Title: Neurospora crassa Transcription elongation factor (NCU02563)

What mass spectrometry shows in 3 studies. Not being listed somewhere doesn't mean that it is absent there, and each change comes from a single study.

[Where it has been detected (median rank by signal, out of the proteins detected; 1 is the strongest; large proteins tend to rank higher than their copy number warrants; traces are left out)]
• conidia	no. 750 of 3600 (1 study)
• cultured cells	no. 1300 of 3200 (2 studies, 1200 to 1300)
• mycelium	no. 1300 of 3600 (1 study)